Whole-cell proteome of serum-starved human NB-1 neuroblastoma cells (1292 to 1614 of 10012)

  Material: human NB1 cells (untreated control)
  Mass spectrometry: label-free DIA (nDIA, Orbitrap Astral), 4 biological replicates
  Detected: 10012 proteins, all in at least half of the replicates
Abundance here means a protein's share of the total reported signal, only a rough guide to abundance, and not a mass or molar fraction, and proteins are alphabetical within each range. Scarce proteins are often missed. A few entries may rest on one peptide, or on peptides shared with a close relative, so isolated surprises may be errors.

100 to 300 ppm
  ACACA
  ACADM
  ACBD3
  ACIN1
  ACOT1
  ACOX1
  ACSL3
  AHCYL1
  AKR1A1
  ALCAM
  ALDH3A2
  AMPD2
  ANK2
  AP1G1
  AP1M1
  AP2M1
  AP2S1
  AP3B1
  AP3M1
  ARF5
  ASAH1
  ATL3
  ATP2B1
  ATP2B4
  ATP6V0D2
  ATP6V1F
  ATP6V1H
  AURKC
  B2M
  BAZ1B
  BCAT1
  BCL2L13
  BRIX1
  CAB39
  CAPN2
  CAPNS1
  CAPNS2
  CARM1
  CBS
  CCAR1
  CDK2
  CELF3
  CENPV
  CEP170
  CHCHD3
  CHGA
  CIAPIN1
  CISD2
  CLASP1
  CLINT1
  CLPX
  CMC1
  CNIH4
  COPS5
  CPPED1
  CPS1
  CPSF3
  CSDE1
  CSTF2T
  CTBP1
  CTNNA1
  CTNNBL1
  CTPS2
  CYB5A
  DAZAP1
  DCPS
  DCTN1
  DCXR
  DDX23
  DERL1
  DHCR24
  DHFR2
  DHX30
  DIS3
  DNAJA3
  DNM3
  DNPH1
  DPP3
  DPYSL4
  DPYSL5
  DRG1
  EHD3
  EIF2A
  EIF2AK2
  EIF2B1
  EIF2S2
  EIF4EBP1
  EIF4G2
  EMG1
  ERLIN2
  ESYT2
  ETHE1
  FAF2
  FAHD1
  FAM120A
  FDXR
  FKBP9
  FLOT2
  FN3K
  FXR1
  GAA
  GALK1
  GALNT2
  GAR1
  GATAD2B
  GBA1
  GCLM
  GLG1
  GLYR1
  GNA13
  GNL3
  GPD2
  GSPT2
  GSTM3
  GSTM5
  HAGH
  HEXB
  HGS
  HIBCH
  HMGCS1
  HMGN1
  HSPBP1
  HTT
  HUWE1
  IDH3A
  ILVBL
  IPO4
  IRGQ
  KDM1A
  KIF2A
  KLC2
  KPNA3
  KRTCAP2
  KTN1
  L1CAM
  LAMB3
  LAMTOR3
  LCP1
  LDAH
  LETM1
  LGALS3BP
  LSM1
  LSM12
  LSM6
  LSS
  MAD2L1
  MAPK3
  MARCKSL1
  MBOAT7
  MCF2L2
  METAP1
  METTL13
  MLLT11
  MRPL11
  MRPL19
  MRPL24
  MRPL38
  MRPL45
  MRPL48
  MRPS22
  MRPS23
  MRPS7
  MSH2
  MTAP
  MTDH
  MTREX
  MYADM
  NACA4P
  NCBP2
  NCKAP1
  NDRG3
  NDUFA12
  NDUFB9
  NDUFC2
  NENF
  NHERF1
  NHP2
  NIT2
  NMT2
  NRM
  NSDHL
  NSUN2
  NTPCR
  NUCB1
  NUP107
  NUP153
  NUP205
  NUP62
  NXN
  OCIAD1
  OGDH
  OGT
  OSBPL10
  OSTC
  P3H2
  PAIP1
  PBK
  PCBD1
  PCK2
  PDCD10
  PDE12
  PDXP
  PES1
  PFDN4
  PLBD2
  PMPCA
  PMPCB
  PNPO
  POLDIP3
  POLR2B
  POR
  PPID
  PPIH
  PPP1R14B
  PPP2R5C
  PPP5C
  PRKACA
  PRKAR1A
  PRKAR2A
  PRKRA
  PRPF4
  PRPH
  PRPSAP2
  PRRC1
  PSAP
  PSMG2
  PTBP2
  PTGES2
  PTK7
  PYCR2
  RAB6A
  RABL6
  RANGAP1
  RBM25
  RCN2
  RFC5
  RHOT2
  RPA2
  RPL36AL
  RPL37A
  RPS27L
  RRBP1
  SACM1L
  SAP18
  SARM1
  SCFD1
  SEC23A
  SEC63
  SERPINB6
  SF3B4
  SF3B6
  SFXN3
  SHD
  SLC4A7
  SMARCB1
  SMC1A
  SMC3
  SMU1
  SNRNP40
  SNX17
  SNX27
  SNX6
  SNX9
  SON
  SRSF11
  STAT1
  STK24
  STT3B
  SUCLA2
  SUPT4H1
  SYNE1
  SYNGR2
  TAGLN3
  TBCE
  TCERG1
  TCOF1
  TIAL1
  TIMM8B
  TLN2
  TM9SF2
  TM9SF4
  TMED2
  TMOD3
  TMPRSS9
  TMT1A
  TMX4
  TNKS1BP1
  TNPO3
  TOMM20
  TOMM22
  TPD52
  TRAPPC3
  TRIM25
  TRPC5
  TSFM
  TSG101
  TSNAX
  TWF1
  TXNDC12
  UBA3
  UBA6
  UBE2C
  UBR4
  UBTF
  UPF1
  UQCRB
  USP39
  VAMP3
  VAPB
  VPS25
  VPS29
  VPS4B
  WDR43
  WDR82
  XPO7
  XPOT
  XRCC1
  YBX3
  YES1
  YKT6
  YTHDF3
  ZC3H11A
  ZNF326